## Bordetella pertussis Tohama I cell proteome at 18 h 45 min versus 12 h of batch bioreactor culture

Bordetella pertussis, the cause of whooping cough, was grown in small batch bioreactors in a chemically defined Stainer-Scholte-derived medium under conditions meant to mimic industrial vaccine production. Cell pellets were sampled over a 26-hour culture. The study identified proline exhaustion from the medium at about 18 h 45 min, during the exponential phase. This comparison sets cells at that point against cells at 12 h.

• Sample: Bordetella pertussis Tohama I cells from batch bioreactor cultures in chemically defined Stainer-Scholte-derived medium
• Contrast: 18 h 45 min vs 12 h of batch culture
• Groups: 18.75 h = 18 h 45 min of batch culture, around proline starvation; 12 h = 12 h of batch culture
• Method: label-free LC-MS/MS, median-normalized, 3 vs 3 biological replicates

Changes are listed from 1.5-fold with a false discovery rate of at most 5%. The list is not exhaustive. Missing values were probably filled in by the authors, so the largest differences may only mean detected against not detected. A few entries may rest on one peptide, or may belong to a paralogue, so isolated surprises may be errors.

Of 1339 proteins compared, 34 were higher and 55 lower in “18.75 h” than in “12 h”.

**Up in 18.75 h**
• Phasin domain-containing protein (BP3441) [7.3x, 3/3 agree, q=0.005]
• DUF3141 domain-containing protein (BP1005) [5.9x, 3/3 agree, q=0.008]
• DUF934 domain-containing protein (BP3433) [4.3x, 3/3 agree, q=0.01]
• Amino-acid ABC transporter, periplasmic amino acid-binding protein (BP1364) [2.9x, 3/3 agree, q=0.007]
• Sulfite reductase (cysI) [2.7x, 3/3 agree, q=0.01]
• Amino-acid ABC transporter, permease protein (BP1363) [2.6x, 3/3 agree, q=0.01]
• DUF6817 domain-containing protein (BP3435) [2.6x, 3/3 agree, q=0.02]
• Membrane protein (BP3522) [2.5x, 3/3 agree, q=0.02]
• Hydrolase (BP3096) [2.5x, 3/3 agree, q=0.04]
• Phosphate acetyl/butaryl transferase (BP1004) [2.5x, 3/3 agree, q=0.02]
• Glycine cleavage system H protein (gcvH) [2.3x, 3/3 agree, q=0.01]
• L-lactate dehydrogenase (ldh) [2.3x, 3/3 agree, q=0.01]
• Sodium:sulfate symportert (BP0380) [2.1x, 3/3 agree, q=0.008]
• ABC-transport protein, ATP-binding component (BP1707) [2x, 3/3 agree, q=0.01]
• Probable aldehyde dehydrogenase (BP0465) [1.9x, 3/3 agree, q=0.02]
• Lipoprotein (BP2818) [1.8x, 3/3 agree, q=0.009]
• Pyridoxal phosphate homeostasis protein (BP1320) [1.8x, 3/3 agree, q=0.01]
• CinA C-terminal domain-containing protein (BP3489) [1.7x, 3/3 agree, q=0.03]
• Superoxide dismutase [Cu-Zn] (BP2067) [1.7x, 3/3 agree, q=0.04]
• Glycine dehydrogenase (decarboxylating) (gcvP) [1.7x, 3/3 agree, q=0.009]
• UDP-glucose 6-dehydrogenase (rkpK) [1.7x, 3/3 agree, q=0.01]
• Ferredoxin--NADP reductase (fpr) [1.6x, 3/3 agree, q=0.01]
• Formyl-CoA transferase (BP1305) [1.6x, 3/3 agree, q=0.02]
• Exported protein (BP2924) [1.6x, 3/3 agree, q=0.02]
• Probable extracellular solute-binding protein (BP0363) [1.6x, 3/3 agree, q=0.04]
• Periplasmic divalent cation tolerance protein (cutA) [1.6x, 3/3 agree, q=0.02]
• Protein ApaG (apaG) [1.6x, 3/3 agree, q=0.04]
• Glutamate synthase [NADPH] small chain (BP3754) [1.6x, 3/3 agree, q=0.02]
• Zinc finger CGNR domain-containing protein (BP3097) [1.5x, 3/3 agree, q=0.02]
• 3-hydroxybutyryl-CoA dehydrogenase (BP0217) [1.5x, 3/3 agree, q=0.02]
• Aminomethyltransferase (gcvT) [1.5x, 3/3 agree, q=0.01]
• Outer membrane protein (BP3077) [1.5x, 3/3 agree, q=0.01]
• DUF1330 domain-containing protein (BP2387) [1.5x, 3/3 agree, q=0.01]
• Exported protein (BP1838) [1.5x, 3/3 agree, q=0.03]

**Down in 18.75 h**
• Probable ATP-binding protein YbiT (BP1706) [4.1x, 3/3 agree, q=0.02]
• Exported protein (BP1561) [2.6x, 3/3 agree, q=0.02]
• 1,4-alpha-glucan branching enzyme GlgB (glgB) [2.5x, 3/3 agree, q=0.02]
• Large ribosomal RNA subunit accumulation protein YceD (BP2446) [2.3x, 3/3 agree, q=0.02]
• Phage-related protein (BP0937) [2.2x, 3/3 agree, q=0.008]
• Exported protein (BP1358) [2.2x, 3/3 agree, q=0.008]
• S-(hydroxymethyl)glutathione dehydrogenase (adhI) [2x, 3/3 agree, q=0.01]
• Transcriptional regulator (BP2399) [1.8x, 3/3 agree, q=0.03]
• Exported protein (BP3568) [1.8x, 3/3 agree, q=0.008]
• Large ribosomal subunit protein uL29 (rpmC) [1.8x, 3/3 agree, q=0.02]
• Binding-protein-dependent transport protein (Periplasmic) (BP3237) [1.8x, 3/3 agree, q=0.02]
• Oxygenase (BP3131) [1.8x, 3/3 agree, q=0.03]
• Probable fatty acid desaturase (BP1758) [1.8x, 3/3 agree, q=0.008]
• Succinate-semialdehyde dehydrogenase [NADP+] (gabD) [1.8x, 3/3 agree, q=0.01]
• Exported protein (BP3440) [1.8x, 3/3 agree, q=0.008]
• Bifunctional protein PutA (putA) [1.7x, 3/3 agree, q=0.01]
• Phenylacetate-coenzyme A ligase (paaK) [1.7x, 3/3 agree, q=0.03]
• Small ribosomal subunit protein uS8 (rpsH) [1.7x, 3/3 agree, q=0.02]
• TIM-barrel domain-containing protein (BP1204) [1.7x, 3/3 agree, q=0.02]
• Small ribosomal subunit protein bS21 (rpsU) [1.7x, 3/3 agree, q=0.01]
• Large ribosomal subunit protein uL1 (rplA) [1.6x, 3/3 agree, q=0.01]
• Exported protein (BP1900) [1.6x, 3/3 agree, q=0.04]
• Large ribosomal subunit protein bL21 (rplU) [1.6x, 3/3 agree, q=0.03]
• Pyruvate dehydrogenase E1 component, alpha subunit (pdhA) [1.6x, 3/3 agree, q=0.04]
• Large ribosomal subunit protein uL22 (rplV) [1.6x, 3/3 agree, q=0.01]
• Small ribosomal subunit protein bS20 (rpsT) [1.6x, 3/3 agree, q=0.01]
• Pyruvate dehydrogenase E1 beta subunit (BP0628) [1.6x, 3/3 agree, q=0.03]
• Small ribosomal subunit protein uS11 (rpsK) [1.6x, 3/3 agree, q=0.01]
• Large ribosomal subunit protein bL19 (rplS) [1.6x, 3/3 agree, q=0.01]
• Periplasmic solute-binding protein (smoM) [1.6x, 3/3 agree, q=0.01]
• Large ribosomal subunit protein uL2 (rplB) [1.6x, 3/3 agree, q=0.01]
• Small ribosomal subunit protein uS7 (rpsG) [1.6x, 3/3 agree, q=0.01]
• Large ribosomal subunit protein uL11 (rplK) [1.6x, 3/3 agree, q=0.01]
• Exported protein (BP3575) [1.6x, 3/3 agree, q=0.04]
• Large ribosomal subunit protein uL3 (rplC) [1.6x, 3/3 agree, q=0.01]
• tRNA pseudouridine synthase B (truB) [1.6x, 3/3 agree, q=0.02]
• Large ribosomal subunit protein uL15 (rplO) [1.6x, 3/3 agree, q=0.03]
• Large ribosomal subunit protein bL27 (rpmA) [1.6x, 3/3 agree, q=0.02]
• Large ribosomal subunit protein bL31B (rpmE2) [1.6x, 3/3 agree, q=0.04]
• Small ribosomal subunit protein uS9 (rpsI) [1.6x, 3/3 agree, q=0.01]
• Probable enoyl-CoA hydratase/isomerase (BP0627) [1.6x, 3/3 agree, q=0.01]
• Large ribosomal subunit protein uL14 (rplN) [1.6x, 3/3 agree, q=0.02]
• Large ribosomal subunit protein uL4 (rplD) [1.6x, 3/3 agree, q=0.01]
• Large ribosomal subunit protein uL23 (rplW) [1.6x, 3/3 agree, q=0.01]
• Small ribosomal subunit protein bS18 (rpsR) [1.5x, 3/3 agree, q=0.02]
• Membrane protein (BP0398) [1.5x, 3/3 agree, q=0.01]
• Small ribosomal subunit protein uS5 (rpsE) [1.5x, 3/3 agree, q=0.01]
• Large ribosomal subunit protein bL32 (rpmF) [1.5x, 3/3 agree, q=0.02]
• Large ribosomal subunit protein bL9 (rplI) [1.5x, 3/3 agree, q=0.01]
• Small ribosomal subunit protein uS12 (rpsL) [1.5x, 3/3 agree, q=0.01]
• Small ribosomal subunit protein uS3 (rpsC) [1.5x, 3/3 agree, q=0.01]
• Large ribosomal subunit protein uL6 (rplF) [1.5x, 3/3 agree, q=0.01]
• Carbonic anhydrase (BP3425) [1.5x, 3/3 agree, q=0.01]
• Large ribosomal subunit protein uL5 (rplE) [1.5x, 3/3 agree, q=0.01]
• 30S ribosomal protein S1 (rpsA) [1.5x, 3/3 agree, q=0.01]

Many ribosomal proteins are lower at 18 h 45 min, which fits a slowdown in growth. Sulfite reductase, a sodium:sulfate symporter and a phasin-domain protein, the kind that coats polyhydroxybutyrate storage granules, are among the proteins that rise. The proline-degrading enzyme PutA falls.